## EDDM3A, Epididymal secretory protein E3-alpha, Homo sapiens

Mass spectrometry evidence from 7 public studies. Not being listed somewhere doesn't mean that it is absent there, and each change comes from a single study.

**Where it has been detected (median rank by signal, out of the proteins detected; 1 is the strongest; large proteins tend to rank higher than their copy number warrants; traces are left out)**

seminal plasma  rank 130 of 780 (1 study)
semen  rank 290 of 1300 (2 studies, 240 to 350)
sperm  rank 1000 of 4500 (6 studies, 230 to 1500)